== Small ribosomal subunit protein bS21 (rpsU) in Helicobacter pylori ==

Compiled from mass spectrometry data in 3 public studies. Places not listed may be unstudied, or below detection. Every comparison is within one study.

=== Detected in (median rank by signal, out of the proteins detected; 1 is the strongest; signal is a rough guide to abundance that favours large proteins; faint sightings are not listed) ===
cultured cells	rank 490 of 1100 (3 studies, 17 to 490)

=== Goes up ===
shaving supernatant of live Helicobacter pylori strain J99 cells | trypsin shaving vs no trypsin, 10 min, unfixed cells | 2.1× (n=4)
Helicobacter pylori ATCC 43504 cultures | luteolin (32 ug/ml, 24 h) vs DMSO | 1.7× (n=3)

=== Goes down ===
shaving supernatant of live Helicobacter pylori strain J99 cells | trypsin shaving vs no trypsin, 30 min, unfixed cells | 1.5× (n=4)
shaving supernatant of live Helicobacter pylori strain J99 cells | trypsin shaving vs no trypsin, 30 min, PFA-fixed cells | 1.6× (n=4)